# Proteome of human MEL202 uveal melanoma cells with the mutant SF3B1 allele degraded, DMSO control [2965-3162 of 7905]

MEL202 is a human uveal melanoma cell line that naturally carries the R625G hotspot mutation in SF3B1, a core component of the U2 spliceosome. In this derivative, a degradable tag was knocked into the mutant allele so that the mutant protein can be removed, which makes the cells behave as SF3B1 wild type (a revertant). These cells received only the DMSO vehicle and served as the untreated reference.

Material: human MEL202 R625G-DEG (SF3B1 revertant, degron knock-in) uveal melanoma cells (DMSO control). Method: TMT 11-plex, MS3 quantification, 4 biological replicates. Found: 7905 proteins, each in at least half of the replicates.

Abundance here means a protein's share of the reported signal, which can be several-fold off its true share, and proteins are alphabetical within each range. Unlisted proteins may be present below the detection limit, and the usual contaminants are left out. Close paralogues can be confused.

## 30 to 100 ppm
gene	protein
ABHD10	Palmitoyl-protein thioesterase ABHD10, mitochondrial
ACOT9	Acyl-coenzyme A thioesterase 9, mitochondrial
ACOX3	Peroxisomal acyl-coenzyme A oxidase 3
ACSS1	Acetyl-coenzyme A synthetase 2-like, mitochondrial
ADAM17	Disintegrin and metalloproteinase domain-containing protein 17
ADI1	Acireductone dioxygenase
AKT2	RAC-beta serine/threonine-protein kinase
ALAS1	5-aminolevulinate synthase, non-specific, mitochondrial
ALG5	Dolichyl-phosphate beta-glucosyltransferase
ANO6	Anoctamin-6
APOOL	MICOS complex subunit MIC27
ARHGAP45	Rho GTPase-activating protein 45
ARHGEF7	Rho guanine nucleotide exchange factor 7
ARL10	ADP-ribosylation factor-like protein 10
ARMC10	Armadillo repeat-containing protein 10
ATF7IP	Activating transcription factor 7-interacting protein 1
ATP11C	Phospholipid-transporting ATPase IG
BCL7B	B-cell CLL/lymphoma 7 protein family member B
BNC2	Zinc finger protein basonuclin-2
CA14	Carbonic anhydrase 14
CAPNS1	Calpain small subunit 1
CAPS	Calcyphosin
CASP8	Caspase-8
CDK6	Cyclin-dependent kinase 6
CISD2	CDGSH iron-sulfur domain-containing protein 2
CLCN7	H(+)/Cl(-) exchange transporter 7
CLMN	Calmin
CLPTM1L	Lipid scramblase CLPTM1L
COG7	Conserved oligomeric Golgi complex subunit 7
CPPED1	Serine/threonine-protein phosphatase CPPED1
CPT1A	Carnitine O-palmitoyltransferase 1, liver isoform
CRYZL1	Quinone oxidoreductase-like protein 1
CSNK1G3	Casein kinase I isoform gamma-3
CTBP1	C-terminal-binding protein 1
CTSL	Procathepsin L
CTTNBP2NL	CTTNBP2 N-terminal-like protein
CYGB	Cytoglobin
DBT	Lipoamide acyltransferase component of branched-chain alpha-keto acid dehydrogenase complex, mitochondrial
DCK	Deoxycytidine kinase
DCP1A	mRNA-decapping enzyme 1A
DDX52	Probable ATP-dependent RNA helicase DDX52
DENND4C	DENN domain-containing protein 4C
DIAPH2	Protein diaphanous homolog 2
DMAP1	DNA methyltransferase 1-associated protein 1
DNAJC1	DnaJ homolog subfamily C member 1
DPH6	Diphthine--ammonia ligase
DRG2	Developmentally-regulated GTP-binding protein 2
DUS1L	tRNA-dihydrouridine(16/17) synthase [NAD(P)(+)]-like
EARS2	Nondiscriminating glutamyl-tRNA synthetase EARS2, mitochondrial
EEF2K	Eukaryotic elongation factor 2 kinase
EIF1	Eukaryotic translation initiation factor 1
EIF4A2	Eukaryotic initiation factor 4A-II
EIF4E2	Eukaryotic translation initiation factor 4E type 2
ENOPH1	Enolase-phosphatase E1
ERBB2	Receptor tyrosine-protein kinase erbB-2
ERCC5	DNA excision repair protein ERCC-5
ERGIC3	Endoplasmic reticulum-Golgi intermediate compartment protein 3
ERI1	3'-5' exoribonuclease 1
ERLIN1	Erlin-1
FAM91A1	Protein FAM91A1
FBXO22	F-box only protein 22
FHIT	Bis(5'-adenosyl)-triphosphatase
FHL1	Four and a half LIM domains protein 1
FN1	Fibronectin
FNBP1	Formin-binding protein 1
GALNS	N-acetylgalactosamine-6-sulfatase
GCAT	2-amino-3-ketobutyrate coenzyme A ligase, mitochondrial
GHITM	Growth hormone-inducible transmembrane protein
GINS2	DNA replication complex GINS protein PSF2
GNAQ	Guanine nucleotide-binding protein G(q) subunit alpha
GOPC	Golgi-associated PDZ and coiled-coil motif-containing protein
GPAM	Glycerol-3-phosphate acyltransferase 1, mitochondrial
GPR143	G-protein coupled receptor 143
GPX8	Probable glutathione peroxidase 8
GUF1	Translation factor GUF1, mitochondrial
H1-2	Histone H1.2
HDAC2	Histone deacetylase 2
HDHD5	Haloacid dehalogenase-like hydrolase domain-containing 5
HEXIM1	Protein HEXIM1
HMG20A	High mobility group protein 20A
HMGN3	High mobility group nucleosome-binding domain-containing protein 3
HSPA12A	Heat shock 70 kDa protein 12A
INTS12	Integrator complex subunit 12
ITGA1	Integrin alpha-1
ITGB5	Integrin beta-5
KIF3A	Kinesin-like protein KIF3A
KIFBP	KIF-binding protein
LIPA	Lysosomal acid lipase/cholesteryl ester hydrolase
LRRC8A	Volume-regulated anion channel subunit LRRC8A
LSM14A	Protein LSM14 homolog A
MANBA	Beta-mannosidase
MAP2K6	Dual specificity mitogen-activated protein kinase kinase 6
MAP3K20	Mitogen-activated protein kinase kinase kinase 20
MASTL	Serine/threonine-protein kinase greatwall
MAVS	Mitochondrial antiviral-signaling protein
MED10	Mediator of RNA polymerase II transcription subunit 10
MED23	Mediator of RNA polymerase II transcription subunit 23
MED4	Mediator of RNA polymerase II transcription subunit 4
MEF2D	Myocyte-specific enhancer factor 2D
MFN1	Mitofusin-1
MGAT1	Alpha-1,3-mannosyl-glycoprotein 2-beta-N-acetylglucosaminyltransferase
MID1	E3 ubiquitin-protein ligase Midline-1
MIX23	Protein MIX23
MRPL28	Large ribosomal subunit protein bL28m
NAA35	N-alpha-acetyltransferase 35, NatC auxiliary subunit
NCOA2	Nuclear receptor coactivator 2
NCS1	Neuronal calcium sensor 1
NCSTN	Nicastrin
NDRG3	Protein NDRG3
NDUFB11	NADH dehydrogenase [ubiquinone] 1 beta subcomplex subunit 11, mitochondrial
NFS1	Cysteine desulfurase
NIBAN1	Protein Niban 1
NLE1	Notchless protein homolog 1
NPC1	NPC intracellular cholesterol transporter 1
NRDE2	Nuclear exosome regulator NRDE2
OTULIN	Ubiquitin thioesterase otulin
OXA1L	Mitochondrial inner membrane protein OXA1L
P3H1	Prolyl 3-hydroxylase 1
P3H4	Endoplasmic reticulum protein SC65
PAFAH1B2	Platelet-activating factor acetylhydrolase IB subunit alpha2
PAG1	Phosphoprotein associated with glycosphingolipid-enriched microdomains 1
PAPSS2	Bifunctional 3'-phosphoadenosine 5'-phosphosulfate synthase 2
PCCB	Propionyl-CoA carboxylase beta chain, mitochondrial
PDLIM3	PDZ and LIM domain protein 3
PGP	Glycerol-3-phosphate phosphatase
PGRMC2	Membrane-associated progesterone receptor component 2
PHKB	Phosphorylase b kinase regulatory subunit beta
PIGK	GPI-anchor transamidase
PIH1D1	PIH1 domain-containing protein 1
PIK3CB	Phosphatidylinositol 4,5-bisphosphate 3-kinase catalytic subunit beta isoform
PIP5K1A	Phosphatidylinositol 4-phosphate 5-kinase type-1 alpha
PMS1	PMS1 protein homolog 1
PNPO	Pyridoxine-5'-phosphate oxidase
POGLUT3	Protein O-glucosyltransferase 3
PPIL1	Peptidyl-prolyl cis-trans isomerase-like 1
PRPF39	Pre-mRNA-processing factor 39
PSMB4	Proteasome subunit beta type-4
PTEN	Phosphatidylinositol 3,4,5-trisphosphate 3-phosphatase and dual-specificity protein phosphatase PTEN
PTGR1	Prostaglandin reductase 1
PUDP	Pseudouridine-5'-phosphatase
RABEP2	Rab GTPase-binding effector protein 2
RALA	Ras-related protein Ral-A
RBSN	Rabenosyn-5
RFK	Riboflavin kinase
RHEB	GTP-binding protein Rheb
RMND5A	E3 ubiquitin-protein transferase RMND5A
RNASEL	2-5A-dependent ribonuclease
SAP30BP	SAP30-binding protein
SEPTIN5	Septin-5
SHMT1	Serine hydroxymethyltransferase, cytosolic
SLC25A10	Mitochondrial dicarboxylate carrier
SLC30A5	Proton-coupled zinc antiporter SLC30A5
SLFN5	Schlafen family member 5
SMC6	Structural maintenance of chromosomes protein 6
SMG5	Nonsense-mediated mRNA decay factor SMG5
SMIM12	Small integral membrane protein 12
SNRPD1	Small nuclear ribonucleoprotein Sm D1
SNRPE	Small nuclear ribonucleoprotein E
SOD2	Superoxide dismutase [Mn], mitochondrial
SPG7	Mitochondrial inner membrane m-AAA protease component paraplegin
SRSF4	Serine/arginine-rich splicing factor 4
STRN4	Striatin-4
SUMO1	Small ubiquitin-related modifier 1
TAF6	Transcription initiation factor TFIID subunit 6
TANGO6	Transport and Golgi organization protein 6 homolog
TAOK1	Serine/threonine-protein kinase TAO1
TBC1D16	TBC1 domain family member 16
TELO2	Telomere length regulation protein TEL2 homolog
TGFB1	Transforming growth factor beta-1 proprotein
THADA	tRNA (32-2'-O)-methyltransferase regulator THADA
TIMMDC1	Complex I assembly factor TIMMDC1, mitochondrial
TIMP2	Metalloproteinase inhibitor 2
TLE3	Transducin-like enhancer protein 3
TMTC3	Protein O-mannosyl-transferase TMTC3
TOR1A	Torsin-1A
TRMT10A	tRNA methyltransferase 10 homolog A
TTI2	TELO2-interacting protein 2
TUBB4A	Tubulin beta-4A chain
UBE2D2	Ubiquitin-conjugating enzyme E2 D2
UBL7	Ubiquitin-like protein 7
UBR7	Putative E3 ubiquitin-protein ligase UBR7
VAMP7	Vesicle-associated membrane protein 7
VPS33B	Vacuolar protein sorting-associated protein 33B
VPS53	Vacuolar protein sorting-associated protein 53 homolog
VRK2	Serine/threonine-protein kinase VRK2
WAC	WW domain-containing adapter protein with coiled-coil
WARS2	Tryptophan--tRNA ligase, mitochondrial
WDFY1	WD repeat and FYVE domain-containing protein 1
YAP1	Transcriptional coactivator YAP1
YY1	Transcriptional repressor protein YY1
ZBTB11	Zinc finger and BTB domain-containing protein 11
ZFHX4	Zinc finger homeobox protein 4
ZFYVE26	Zinc finger FYVE domain-containing protein 26
ZNF207	BUB3-interacting and GLEBS motif-containing protein ZNF207
ZNF326	DBIRD complex subunit ZNF326
ZNFX1	NFX1-type zinc finger-containing protein 1
ZPR1	Zinc finger protein ZPR1
ZW10	Centromere/kinetochore protein zw10 homolog